Title: Serine/threonine-protein kinase BRSK1 (BRSK1) in Homo sapiens

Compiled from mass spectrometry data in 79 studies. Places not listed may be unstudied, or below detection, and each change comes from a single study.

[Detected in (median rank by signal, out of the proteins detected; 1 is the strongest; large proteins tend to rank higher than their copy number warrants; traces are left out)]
prefrontal cortex [rank 1100 of 8500 (1 study)]
perirhinal cortex [rank 890 of 4900 (1 study)]
CA1 region of hippocampus [rank 1100 of 5300 (1 study)]
premotor cortex [rank 990 of 3700 (1 study)]
hippocampus [rank 1100 of 4200 (3 studies, 990 to 1300)]
subplate [rank 540 of 830 (1 study)]
cortical organoids [rank 1400 of 4900 (3 studies, 1300 to 2200)]
entorhinal cortex [rank 1400 of 4800 (1 study)]
cerebral cortex [rank 1600 of 5500 (3 studies, 1500 to 3500)]
hCMEC/D3 cells [rank 1200 of 3200 (1 study)]
motor cortex [rank 1300 of 3000 (1 study)]
iPSC-derived dopaminergic neurons [rank 2600 of 8800 (1 study)]
substantia nigra [rank 2000 of 5000 (2 studies, 1100 to 2900)]
sensorimotor cortex [rank 1600 of 3200 (1 study)]
iPSC-derived neuronal cells [rank 2500 of 7600 (1 study)]
temporal cortex [rank 2000 of 4800 (2 studies, 2000 to 2100)]
induced neurons [rank 2600 of 7600 (3 studies, 1800 to 3900)]
middle temporal gyrus [rank 1700 of 3200 (1 study)]
pluripotent stem cell-derived neurons [rank 1900 of 4100 (1 study)]
K029A cells [rank 2500 of 6600 (1 study)]
cerebellum [rank 2000 of 3700 (2 studies, 1900 to 2100)]
iPSC-derived neural cells [rank 3100 of 8300 (1 study)]
occipital cortex [rank 2100 of 3800 (1 study)]
Purkinje cells [rank 2000 of 3400 (1 study)]
brain [rank 2400 of 4700 (5 studies, 1100 to 4300)]
parietal cortex [rank 2200 of 3700 (1 study)]
white matter [rank 2200 of 3600 (3 studies, 1600 to 2700)]
cerebral organoids [rank 2900 of 6500 (4 studies, 2000 to 4500)]
iPSC-derived cortical neurons [rank 2700 of 5500 (2 studies, 1200 to 4200)]
temporal lobe [rank 2300 of 3800 (1 study)]
brainstem [rank 2500 of 4000 (1 study)]
medulloblastoma tumor [rank 3700 of 8300 (1 study)]
iPSC-derived neurons [rank 3400 of 6800 (4 studies, 2500 to 5000)]
frontal cortex [rank 2600 of 3900 (4 studies, 1600 to 3300)]
dentate gyrus [rank 2900 of 4900 (1 study)]
midbrain organoids [rank 2800 of 4400 (2 studies, 1600 to 4000)]
medulloblastoma [rank 3900 of 7700 (2 studies, 3600 to 4200)]
KCNR cells [rank 4300 of 8700 (1 study)]
MAST109 cells [rank 4400 of 8700 (1 study)]
neurons [rank 3600 of 5800 (1 study)]
SH-SY5Y cells [rank 4800 of 9000 (4 studies, 4000 to 5200)]
iPSC-derived midbrain dopaminergic neurons [rank 4200 of 6800 (2 studies, 3900 to 4400)]
double-positive cells [rank 4000 of 5800 (1 study)]
Mast97 cells [rank 5100 of 8700 (1 study)]
NB1 cells [rank 4600 of 6700 (1 study)]
prostate cancer cells [rank 5600 of 9600 (1 study)]
D283 Med cells [rank 6200 of 9600 (1 study)]
NCI-H660 cells [rank 6400 of 9500 (1 study)]

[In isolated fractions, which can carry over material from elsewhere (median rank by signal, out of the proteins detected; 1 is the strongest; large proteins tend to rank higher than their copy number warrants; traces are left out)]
cerebral cortex, sarkosyl-insoluble fraction [rank 370 of 1800 (1 study)]
cerebral cortex, synaptoneurosomes [rank 650 of 5400 (1 study)]
angular gyrus, sarkosyl-insoluble fraction [rank 830 of 7500 (1 study)]
retina, RIPA buffer extract [rank 990 of 4600 (1 study)]

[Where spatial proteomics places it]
nucleus [NCI-H1975 cells]

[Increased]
human cerebral organoids derived from stem cells; day 43 vs day 0 of differentiation: 1.5-fold (n=4)
human cerebral organoids derived from stem cells; day 70 vs day 0 of differentiation: 2.3-fold (n=4)
human cerebral organoids derived from stem cells; day 120 vs day 0 of differentiation: 2.2-fold (n=4)
10-week cortical organoids differentiated from human induced pluripotent stem cells vs human induced pluripotent stem cells (UCLiOO017-A-1 line); cortical organoids (IDMA medium) vs undifferentiated iPSCs: 42-fold (n=3)
10-week cortical organoids differentiated from human induced pluripotent stem cells vs human induced pluripotent stem cells (UCLiOO017-A-1 line); cortical organoids (BrainPhys medium) vs undifferentiated iPSCs: 48-fold (n=3)
human neural stem cells differentiated in culture for 14 days vs human neural stem cells in culture; 14 days of differentiation (PBS) vs undifferentiated: 3.9-fold (n=3)
human hiPSC-derived Ngn2-induced neurons vs human hiPSCs; Ngn2-induced neurons (18 days) vs hiPSCs: 42-fold (n=2)
H9 human embryonic stem cells differentiating into induced neurons by NGN2 induction; day 1 vs day 0 of neuronal differentiation: 2.8-fold (n=2)
H9 human embryonic stem cells differentiating into induced neurons by NGN2 induction; day 2 vs day 0 of neuronal differentiation: 3.9-fold (n=2)
H9 human embryonic stem cells differentiating into induced neurons by NGN2 induction; day 4 vs day 0 of neuronal differentiation: 4.1-fold (n=2)
H9 human embryonic stem cells differentiating into induced neurons by NGN2 induction; day 6 vs day 0 of neuronal differentiation: 8.8-fold (n=2); this study has 3 more such comparisons
human KOLF2.1J iPSCs differentiated into neurons in culture; day 3 of neuronal differentiation vs undifferentiated iPSCs: 9.1-fold (n=5)
human KOLF2.1J iPSCs differentiated into neurons in culture; day 7 of neuronal differentiation vs undifferentiated iPSCs: 36-fold (n=5)
human KOLF2.1J iPSCs differentiated into neurons in culture; day 10 of neuronal differentiation vs undifferentiated iPSCs: 60-fold (n=5)
human KOLF2.1J iPSCs differentiated into neurons in culture; day 14 of neuronal differentiation vs undifferentiated iPSCs: 77-fold (n=5); this study has 2 more such comparisons
human NGN3-inducible iPSC-derived neurons (NGN3m line) differentiated in culture; day 5 vs day 3 of doxycycline-induced NGN3 differentiation: quantified only in Day 5 (n=3)
human LUHMES cells differentiated towards neurons in culture; day 15 of differentiation vs day 0, wild type: quantified only in WT day 15 (n=3)
human SH-SY5Y neuroblastoma cells; differentiated vs undifferentiated, wild type: quantified only in Diff WT (n=3)

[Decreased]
human K029A melanoma cells; chronic BRAF-inhibitor resistant vs parental, both DMSO-treated: 4.5-fold (n=3)

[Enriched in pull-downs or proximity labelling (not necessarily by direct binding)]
XO44 probe pull-downs from human HEK293T cells; XO44 probe pull-down vs no-probe control: quantified only in Probe only (n=2)
XO44 kinase-probe pull-downs from human HEK293T cells; XO44 probe vs no probe: quantified only in probe only (n=2)

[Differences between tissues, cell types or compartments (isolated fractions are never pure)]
extracellular vesicles isolated by density gradient from postmortem brain tissue of individuals with Alzheimer's disease; density fraction 4 (endo-lysosomal-enriched EVs) vs fraction 1 (plasma membrane-enriched EVs): 3.7-fold higher (n=8)

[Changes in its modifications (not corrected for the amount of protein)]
S384 phosphorylation (Q8TDC3): human ML-1 cells; 10% serum (10 min) vs untreated: 1.7-fold lower (n=4)
S384 phosphorylation (Q8TDC3): human pluripotent stem cells differentiating into cerebral organoids; 8 days vs 0 min of differentiation: 1.8-fold higher (n=4)
S399 phosphorylation (Q8TDC3): human ML-1 cells; 10% serum (10 min) vs untreated: 2-fold higher (n=4)
S399 and/or S413 phosphorylation (Q8TDC3): human SH-SY5Y neuroblastoma cells, serum-starved for 4 h; insulin (10 nM, 15 min) vs unstimulated: 1.6-fold lower (n=5)
S413 phosphorylation (Q8TDC3): human cardiac myocytes (HCM) in culture; 10% serum (10 min) vs untreated: 2.2-fold lower (n=4)
S508 phosphorylation (Q8TDC3): human pluripotent stem cells differentiating into cerebral organoids; 8 days vs 0 min of differentiation: 1.5-fold higher (n=4)
S563 phosphorylation (Q8TDC3): human RC-K8 lymphoma cell clones; ZNF217 knockout vs wild type: 3.4-fold higher (n=4)
S586 phosphorylation (Q8TDC3): human ML-1 cells; 10% serum (10 min) vs untreated: 6.8-fold lower (n=4)